Title: Opioid growth factor receptor-like protein 1 (Ogfrl1), Mus musculus

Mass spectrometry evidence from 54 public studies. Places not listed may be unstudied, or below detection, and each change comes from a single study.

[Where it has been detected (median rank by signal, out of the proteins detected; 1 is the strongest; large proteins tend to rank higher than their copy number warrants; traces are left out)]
cortex — rank 2200 of 6700 (1 study)
cortical neurons — rank 2800 of 8600 (1 study)
lung neutrophils — rank 2200 of 4200 (1 study)
blood myeloid cells — rank 2600 of 6000 (1 study)
thalamus — rank 3300 of 8800 (1 study)
hippocampus — rank 3100 of 6600 (12 studies, middle half 2300 to 4000)
cerebellum — rank 3300 of 6700 (4 studies, 2700 to 3900)
striatum — rank 3300 of 6500 (5 studies, 2200 to 4600)
bone marrow neutrophils — rank 2700 of 4200 (1 study)
retina — rank 3800 of 7500 (2 studies, 3100 to 4500)
primary neurons — rank 4300 of 9200 (1 study)
prefrontal cortex — rank 3600 of 6300 (2 studies, 3300 to 3900)
bone marrow inflammatory monocytes — rank 4000 of 6700 (1 study)
brain — rank 4000 of 6600 (11 studies, middle half 3400 to 4500)
hippocampal neurons — rank 4400 of 8000 (1 study)
cerebral cortex — rank 4300 of 6800 (6 studies, 1900 to 4700)
hypothalamus — rank 4600 of 7100 (2 studies, 4400 to 4700)
microglia — rank 5000 of 7400 (3 studies, 3600 to 5300)
liver — rank 6400 of 11000 (1 study)
spinal cord macrophages — rank 5800 of 8400 (1 study)
kidney — rank 6600 of 11000 (1 study)

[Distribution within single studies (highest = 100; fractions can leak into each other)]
brain 100, liver 34, kidney 30

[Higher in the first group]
neutrophils differentiated from mouse Hoxb8 cells for 4 days vs mouse Hoxb8 cell-derived progenitors, before differentiation; day 4 neutrophils vs day 0 progenitors, control cells: 2.6x (n=3)

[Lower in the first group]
membrane fraction of bone marrow cells from INR leukemic mice cultured ex vivo; methyl beta-cyclodextrin (24 h) vs vehicle: 1.6x (n=3)

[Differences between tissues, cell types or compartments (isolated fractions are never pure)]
Mus musculus; kidney vs brain: 3.4x lower (n=2)
Mus musculus; liver vs brain: 3x lower (n=2)

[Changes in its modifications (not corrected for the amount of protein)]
S353 phosphorylation (Q8VE52): cortex of 4-6 week-old mice; TrkC D240A;D242A knock-in vs wild type: 1.4x lower (n=4)
S65 phosphorylation (Q8VE52): mouse 3T3-L1 adipocytes differentiated in culture; dexamethasone vs untreated, both unstimulated: 1.7x lower (n=4)